== Arabidopsis thaliana RPN9B, 26S proteasome non-ATPase regulatory subunit 13 homolog B [Q8GYA6] ==

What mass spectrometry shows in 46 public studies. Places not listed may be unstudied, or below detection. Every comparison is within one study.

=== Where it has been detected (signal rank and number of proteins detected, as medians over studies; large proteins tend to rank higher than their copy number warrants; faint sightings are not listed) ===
seed; #920 of 4600 (2 studies, 830 to 1000)
cultured cells; #850 of 3500 (3 studies, 650 to 1900)
root; #1100 of 5700 (6 studies, 290 to 2500)
seedling; #1100 of 4500 (12 studies, middle half 1000 to 1500)
cell suspension culture; #1200 of 4800 (1 study)
whole plant; #1300 of 4600 (5 studies, 1200 to 2100)
leaf epidermis (Arabidopsis thaliana with Fusarium graminearum); #1200 of 3600 (1 study)
embryo; #1100 of 1900 (1 study)
leaf; #1400 of 3000 (4 studies, 980 to 2800)
shoot; #2300 of 5200 (4 studies, 1900 to 2800)
dry seed; #1900 of 2800 (1 study)
leaf epidermis; #2300 of 3700 (1 study)

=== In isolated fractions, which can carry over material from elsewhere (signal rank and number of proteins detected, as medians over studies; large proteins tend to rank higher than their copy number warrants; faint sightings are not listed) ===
cultured cells, clathrin-coated vesicles; #190 of 3400 (1 study)
cell suspension culture, soluble fraction; #480 of 6000 (1 study)
seed, polysomes; #890 of 5300 (1 study)
seed, monosomes; #1100 of 6300 (1 study)

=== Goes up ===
rosette leaves of hydroponically grown Arabidopsis thaliana Col-0 plants; iron deficiency vs control: 2.4× (n=4)
rosette leaves of hydroponically grown Arabidopsis thaliana Col-0 plants; simultaneous copper and iron deficiency vs control: 2.9× (n=4)
rosettes of Arabidopsis thaliana plants; rve4/6/8 mutant vs wild type, both at ZT0: 3× (n=3)
seeds of Arabidopsis thaliana Col-0; 26 h vs 6 h after imbibition: 2.6× (n=3)
seedlings of Arabidopsis thaliana Col-0; gun1-101 clpc1 double mutant (20 days) vs wild type (11 days): 2.6× (n=3)

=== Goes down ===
seeds of Arabidopsis thaliana Col-0; 72 h vs 48 h after imbibition: 1.9× (n=3)
whole seedlings of Arabidopsis thaliana Col-0 grown 3 days in the dark; 72 h white light vs 0 h (etiolated): 1.7× (n=3)
whole seedlings of Arabidopsis thaliana Col-0 grown 3 days in the dark; 96 h white light vs 0 h (etiolated): 2× (n=3)

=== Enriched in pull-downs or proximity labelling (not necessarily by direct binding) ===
streptavidin pull-downs from roots of Arabidopsis thaliana seedlings fed biotin; CASP1-TurboID vs cytosolic TurboID: quantified only in CASP1-TurboID (n=3)
streptavidin pull-downs from roots of Arabidopsis thaliana seedlings fed biotin; CASP1-TurboID vs plasma membrane TurboID (SYP122): quantified only in CASP1-TurboID (n=3)
affinity purifications from Arabidopsis thaliana seedlings; PAG1 pull-down vs untagged Col-0 control, both without ATP: 17× (n=3)
affinity purifications from Arabidopsis thaliana seedlings; RPT4a pull-down vs untagged Col-0 control, both without ATP: 89× (n=3)
affinity purifications from Arabidopsis thaliana seedlings; RPT4b pull-down vs untagged Col-0 control, both without ATP: 62× (n=3)
affinity purifications from Arabidopsis thaliana seedlings; PAG1 pull-down vs untagged Col-0 control, both with ATP: quantified only in PAG1 +ATP (n=3)
affinity purifications from Arabidopsis thaliana seedlings; RPT4a pull-down vs untagged Col-0 control, both with ATP: quantified only in RPT4a +ATP (n=3)
anti-HA immunoprecipitates from Arabidopsis thaliana seedlings; 3HA-FBW2 pull-down vs Col-0 control: quantified only in FBW2 bait (n=4)
anti-HA immunoprecipitates from Arabidopsis thaliana seedlings; 3HA-FBW2 pull-down in ago1-27 mutant vs Col-0 control: quantified only in FBW2 in ago1-27 (n=4)
anti-GFP pull-downs from 7-day-old Arabidopsis thaliana seedlings expressing AP-3β-GFP vs anti-GFP pull-downs from 7-day-old Arabidopsis thaliana seedlings expressing GFP; AP-3β-GFP pull-down vs GFP alone: quantified only in AP-3β-GFP (n=2)